Bacteroides thetaiotaomicron BT_0185 Stress responsive A/B barrel domain-like protein [Q8ABC5]

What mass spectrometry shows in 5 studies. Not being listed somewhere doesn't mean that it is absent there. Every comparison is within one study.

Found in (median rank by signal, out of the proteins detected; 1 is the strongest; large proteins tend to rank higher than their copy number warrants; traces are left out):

- cultured cells (Bacteroides thetaiotaomicron with Agathobacter rectalis) | #400 of 2000 (1 study)
- cultured cells | #650 of 1900 (4 studies, 420 to 880)

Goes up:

- Bacteroides thetaiotaomicron VPI-5482 cultures in minimal medium | mucin vs glucose as sole carbon source | 1.9-fold (n=3)
- Bacteroides thetaiotaomicron VPI-5482 cultures in minimal medium | soy protein vs glucose as sole carbon source | 1.7-fold (n=3)
- whole cells of Bacteroides thetaiotaomicron VPI-5482 | BT1221 (G6PDH) deletion vs wild type | 1.9-fold (n=6)
- whole cells of Bacteroides thetaiotaomicron VPI-5482 | rokA (glucokinase) deletion vs wild type | 1.6-fold (n=5)

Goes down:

- total membrane fraction of Bacteroides thetaiotaomicron VPI-5482 cultured anaerobically in rich medium | bamH deletion vs wild type | quantified only in wild type (n=3)